**MKKS (Alternative protein MKKS) in Homo sapiens**

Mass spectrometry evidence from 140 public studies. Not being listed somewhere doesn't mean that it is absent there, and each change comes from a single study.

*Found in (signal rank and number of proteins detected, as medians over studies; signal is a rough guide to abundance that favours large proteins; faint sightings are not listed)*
- SW1463 cells [rank 490 of 8600 (1 study)]
- PSN1 cells [rank 1000 of 8900 (1 study)]
- cultured adipocytes [rank 1200 of 6000 (1 study)]
- HEL cells [rank 1400 of 5500 (1 study)]
- iPSC-derived cardiomyocytes [rank 1700 of 6500 (3 studies, 1100 to 4000)]
- A375R cells [rank 1700 of 5600 (1 study)]
- SW480 cells [rank 1800 of 6500 (3 studies, 1400 to 2700)]
- prostate tumor orthograft (Homo sapiens with Mus musculus) [rank 1400 of 3100 (1 study)]
- sperm [rank 1200 of 2400 (4 studies, 350 to 3900)]
- IMR-90 cells [rank 2200 of 7500 (1 study)]
- OMM2.5 cells [rank 1500 of 3400 (1 study)]
- gingival fibroblasts (Homo sapiens with Human alphaherpesvirus 1) [rank 1900 of 5200 (1 study)]
- HepG2 cells [rank 2100 of 6600 (8 studies, middle half 1400 to 2800)]
- iPSC-derived dopaminergic neurons [rank 2600 of 8800 (1 study)]
- heart left ventricle [rank 1800 of 4300 (2 studies, 1400 to 2200)]
- MCF10A cells [rank 2600 of 8400 (2 studies, 1900 to 3300)]
- MCF7 cells [rank 2600 of 8000 (5 studies, 840 to 5100)]
- Caki-1 cells [rank 1400 of 2200 (1 study)]
- MOLT-4 cells [rank 2300 of 6100 (1 study)]
- MOLM-13 cells [rank 2600 of 7600 (2 studies, 1700 to 3500)]
- colon goblet cells [rank 2400 of 6800 (1 study)]
- OVCAR-3 cells [rank 2800 of 8700 (2 studies, 2700 to 2900)]
- Panc 10.05 cells [rank 2300 of 5500 (1 study)]
- hepatocytes [rank 2100 of 4800 (2 studies, 2000 to 2300)]
- HMC3 cells [rank 2800 of 8200 (1 study)]
- HT-29 cells [rank 3000 of 9100 (3 studies, 2900 to 3600)]
- colorectal tumor [rank 2800 of 8000 (2 studies, 2500 to 3100)]
- frontal cortex [rank 2000 of 4100 (1 study)]
- EBC-1 cells [rank 2700 of 7100 (1 study)]
- temporal cortex [rank 2400 of 5300 (1 study)]
- DLD-1 cells [rank 2900 of 8100 (2 studies)]
- MV4-11 cells [rank 2900 of 7700 (2 studies, 1900 to 3900)]
- kidney cortex [rank 1900 of 3100 (1 study)]
- SW1990 cells [rank 2800 of 7000 (1 study)]
- OV231 cells [rank 2900 of 7200 (1 study)]
- heart [rank 2200 of 4200 (1 study)]
- HCT116 cells [rank 2900 of 6700 (8 studies, middle half 1800 to 4300)]
- HGEK-16 gingival keratinocytes (Homo sapiens with Aggregatibacter aphrophilus with Aggregatibacter actinomycetemcomitans) [rank 2000 of 3300 (1 study)]
- HaCaT cells [rank 3400 of 9000 (2 studies, 2000 to 4800)]
- HL-60 cells [rank 2700 of 5700 (1 study)]
- HEK293T cells [rank 3100 of 7700 (6 studies, 2000 to 5100)]
- HGEK-16 gingival keratinocytes [rank 2100 of 3100 (1 study)]
- THP-1 cells [rank 3000 of 6300 (2 studies, 2100 to 3900)]
- prefrontal cortex [rank 3600 of 8500 (1 study)]
- ME-1 cells [rank 2900 of 5800 (1 study)]
- cardiac organoids [rank 2700 of 5000 (2 studies, 2200 to 3300)]
- HGEK-16 gingival keratinocytes (Homo sapiens with Aggregatibacter aphrophilus) [rank 2200 of 3300 (1 study)]
- imBMEP-A cells [rank 2300 of 3500 (1 study)]
- K562 cells [rank 3300 of 7100 (5 studies, 2100 to 3700)]
- LP-1 cells [rank 3600 of 8100 (1 study)]
- embryonic stem cells [rank 3600 of 8100 (2 studies, 990 to 6300)]
- AML cells [rank 2900 of 5200 (2 studies, 2600 to 3200)]
- T cells [rank 2500 of 3700 (1 study)]
- A549-hACE2 cells [rank 3300 of 6700 (1 study)]
- LNCaP cells [rank 3600 of 7700 (2 studies, 3200 to 4000)]
- Jurkat cells [rank 3800 of 8800 (2 studies, 2500 to 5100)]
- OPM-2 cells [rank 3700 of 8100 (1 study)]
- HEK293 cells [rank 3400 of 6500 (8 studies, middle half 2400 to 4000)]
- A375 cells [rank 3300 of 6000 (5 studies, 1500 to 5800)]
- monocytes [rank 2600 of 3900 (1 study)]
- Calu-3 cells (Homo sapiens with Severe acute respiratory syndrome coronavirus 2) [rank 3700 of 7500 (2 studies, 3200 to 4200)]
- OCI-AML3 cells [rank 3300 of 6000 (1 study)]
- A549-hACE2 cells (Homo sapiens with Severe acute respiratory syndrome coronavirus 2) [rank 3500 of 6700 (1 study)]
- white matter [rank 3600 of 6900 (1 study)]
- PLB-985 cells [rank 3400 of 5900 (1 study)]
- cerebral cortex [rank 3300 of 5600 (1 study)]
- KG-1a cells [rank 3400 of 6000 (1 study)]
- LGG275 astrocytoma cells [rank 3200 of 5300 (1 study)]
- Huh7 cells (Homo sapiens with Severe acute respiratory syndrome coronavirus 2) [rank 2900 of 4200 (1 study)]
- Caco-2 cells (Homo sapiens with Severe acute respiratory syndrome coronavirus 2) [rank 3100 of 4900 (1 study)]
- SK-N-SH cells (Homo sapiens with Severe acute respiratory syndrome coronavirus 2) [rank 3100 of 4600 (1 study)]
- HBEC3-KT cells [rank 3100 of 4600 (1 study)]
- RPE-1 cells [rank 3100 of 4600 (1 study)]
- A549 cells (Homo sapiens with Severe acute respiratory syndrome coronavirus 2) [rank 3100 of 4500 (1 study)]
- embryoid bodies [rank 3200 of 4700 (1 study)]
- transplanted colon organoids [rank 3200 of 4700 (1 study)]
- HEK293 Flp-In cells [rank 4300 of 8400 (1 study)]
- iPSC-derived cardiac cells [rank 3900 of 6800 (1 study)]
- brain microvascular endothelial cells [rank 3500 of 5300 (1 study)]
- PL-21 cells [rank 3700 of 5700 (1 study)]
- NB4 cells [rank 3800 of 6000 (1 study)]
- HMy2.C1R cells [rank 4300 of 7700 (1 study)]
- KG-1 cells [rank 3800 of 6000 (1 study)]
- PC-3 cells [rank 4300 of 7500 (4 studies, 2200 to 5000)]
- SIG-M5 cells [rank 3800 of 5800 (1 study)]
- cultured cancer cells [rank 4600 of 8300 (1 study)]
- trophectoderm-like cells [rank 4700 of 8600 (1 study)]
- RKO cells [rank 4400 of 7400 (1 study)]
- Ramos cells [rank 4100 of 6600 (1 study)]
- Mono-Mac-6 cells [rank 4000 of 6000 (1 study)]
- U-937 cells [rank 4000 of 5800 (1 study)]
- iPSC-derived microglia [rank 4200 of 6500 (1 study)]
- colon organoids [rank 4600 of 7500 (1 study)]
- GSC456 glioblastoma stem cells [rank 4400 of 7000 (1 study)]
- OCI-AML2 cells [rank 4100 of 6100 (1 study)]
- GAMG cells [rank 4600 of 7400 (1 study)]
- PEO1 cells [rank 4200 of 6300 (1 study)]
- MM1 cells [rank 4300 of 6400 (2 studies, 4000 to 4500)]
- VL-17A cells [rank 4200 of 6100 (1 study)]
- cortical organoids [rank 4200 of 6100 (1 study)]
- foreskin fibroblasts [rank 5300 of 8800 (1 study)]
- induced pluripotent stem cells [rank 5100 of 8100 (2 studies, 4100 to 6000)]
- NCI-H660 cells [rank 5600 of 9500 (1 study)]
- HT-1080 cells [rank 5700 of 8900 (1 study)]
- JJN-3 cells [rank 5700 of 8400 (1 study)]
- ARPE-19 cells [rank 5700 of 8300 (1 study)]
- A549 cells (Homo sapiens with Influenza A virus) [rank 5900 of 8600 (1 study)]

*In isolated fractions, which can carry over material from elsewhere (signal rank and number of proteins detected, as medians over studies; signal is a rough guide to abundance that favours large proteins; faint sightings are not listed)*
- U2OS cells, mitochondrial membranes [rank 390 of 3600 (1 study)]
- HEK293T cells, mitochondria [rank 380 of 2800 (3 studies, 290 to 510)]
- U2OS cells, mitochondria-enriched membranes [rank 460 of 3900 (1 study)]
- induced pluripotent stem cells, mitochondria-enriched membranes [rank 510 of 3300 (1 study)]
- HAP1 cells, mitochondria [rank 630 of 2700 (1 study)]
- umbilical vein endothelial cells, mitochondria [rank 660 of 2900 (1 study)]
- IMR-90 cells, soluble fraction [rank 1300 of 7100 (1 study)]

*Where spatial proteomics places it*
- mitochondrial membrane (UniProt gives cytoplasm and cytoskeleton) [HCC827 cells, MCF7 cells, U251 cells]
- mitochondrion [HEK293 cells, iNeurons, CFBE41o- cells]
- mitochondrion (UniProt gives cytoplasm and cytoskeleton) [NCI-H1975 cells, NCI-H2009 cells, NCI-H727 cells]

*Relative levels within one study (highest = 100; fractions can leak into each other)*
- HCC1569 cells 100, SK-BR-3 cells 87, HCC1937 cells 80, MCF7 cells 72, down to HCC1187 cells 51
- SUM149PT cells 100, MCF7 cells 72, HCC1143 cells 63, CAL-51 cells 63, down to HCC1419 cells 44
- HL-60 cells 100, ME-1 cells 85, OCI-AML3 cells 65, KG-1a cells 58, down to SD-1 cells 16
- CAL-33 cells 100, SK-N-AS cells 43, HEK293T cells 32, Jurkat cells 26
- Panc 10.05 cells 100, SW1990 cells 73, MIA PaCa-2 cells 20, PANC-1 cells 19, down to AsPC-1 cells 14

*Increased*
- human A375 melanoma cells; riboflavin-deficient vs 1 µM riboflavin medium, 144 h: 1.5x (n=5)
- human A549 lung adenocarcinoma cells; bleomycin (60 ug/mL, 72 h) vs DMSO control: 1.6x (n=5)
- human HEK293T cells; cysteine-free medium vs complete medium (24 h): 2.1x (n=4)
- human HEK293T cells; MG132 vs DMSO in cysteine-free medium: 1.6x (n=4)
- human HT29 colorectal cancer cells; PHD2 and GSTP1 double knockout vs control: 1.6x (n=3)
- proliferative early-passage human IMR90 lung fibroblasts; Inflachromene (5 days) vs untreated: 2.6x (n=3)
- adjacent non-tumour kidney tissue from patients with chromophobe renal cell carcinoma; chromophobe renal cell carcinoma tumour vs adjacent healthy kidney tissue: 2.4x (n=10)
- human LNCaP cells; compound T (48 h) vs DMSO: 1.8x (n=3)
- human SH-SY5Y neuroblastoma cells; retinoic acid in 10% FBS for 6 days vs undifferentiated: 4.8x (n=3)
- human SH-SY5Y neuroblastoma cells; retinoic acid then retinoic acid plus TPA in 10% FBS for 6 days vs undifferentiated: 3.6x (n=3)
- human SH-SY5Y neuroblastoma cells; retinoic acid in 3% FBS for 6 days vs undifferentiated: 2.7x (n=3)
- human SH-SY5Y neuroblastoma cells; retinoic acid then retinoic acid plus TPA in 3% FBS for 6 days vs undifferentiated: 3.4x (n=3)
- human SK-N-BE2 neuroblastoma cells expressing Cas9; MPP8 knockout vs non-targeting control: quantified only in MPP8 knockout (n=3)
- human UM-Chor1 chordoma cells expressing Cas9; TBXT-inhibiting DARPin D4 vs control DARPin E3_5, both with non-targeting sgRNA: 1.7x (n=3)
- human VL-17A cells (HepG2 derivative overexpressing alcohol dehydrogenase and CYP2E1); 100 mM ethanol for 48 h vs untreated: 1.6x (n=5)

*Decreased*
- human 22Rv1 prostate cancer cells vs human RWPE-1 benign prostate epithelial cells; 22Rv1 prostate cancer cells vs benign RWPE-1 cells, both in MEM: 1.6x (n=3)
- human A431 epidermoid carcinoma cells; gefitinib (48 h) vs untreated, both with BCL6 siRNA: 1.4x (n=3)
- embryoid bodies differentiated from human HS980 embryonic stem cells vs human HS980 embryonic stem cells; embryoid body differentiation vs undifferentiated stem cells: 1.3x (n=3)
- human gingival fibroblasts cultured in vitro; HSV-1 infection 36 h vs 0 h: 2.1x (n=3)
- human gingival fibroblasts cultured in vitro; HSV-1 infection 48 h vs 0 h: 4.9x (n=3)
- human gingival fibroblasts cultured in vitro; HSV-1 infection 72 h vs 0 h: 3.6x (n=3)
- human HEK293 cells; COX6B1 knockout vs wild type: 3.4x (n=3)
- human HEK293 cells; ATP5F1B knockout vs wild type: 1.8x (n=3)
- human KOLF2.1J iPSCs differentiated into neurons in culture; day 14 of neuronal differentiation vs undifferentiated iPSCs: 1.8x (n=5)
- human SH-SY5Y neuroblastoma cells; differentiated vs undifferentiated, wild type: 2.7x (n=3)
- human SK-N-BE2 neuroblastoma cells; VZV infection (22 h) vs uninfected: quantified only in uninfected (n=4)

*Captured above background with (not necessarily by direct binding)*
- anti-GFP pull-downs from human HEK293T cells transfected with GFP constructs; BBS6-GFP pull-down vs GFP alone: 28x (n=4)
- streptavidin pull-downs from human cells with doxycycline-induced NRAS Q61R expression after 14 days of senescence induction; 673A-Ald probe pull-down vs DMSO no-probe control: quantified only in 673A-Ald probe (n=4)
- streptavidin pull-downs from human cells with doxycycline-induced NRAS Q61R expression after 14 days of senescence induction; 673A-MA probe pull-down vs DMSO no-probe control: quantified only in 673A-MA probe (n=4)

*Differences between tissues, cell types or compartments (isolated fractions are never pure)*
- Homo sapiens; primary adipocytes vs stromal vascular fraction: 1.5x higher (n=7)
- Homo sapiens CD4+ T cells; membrane/organelle fraction vs cytosol, resting cells: 3.4x higher (n=3)
- Homo sapiens; cultured fibroblasts vs cultured keratinocytes: 9.4x lower (n=5)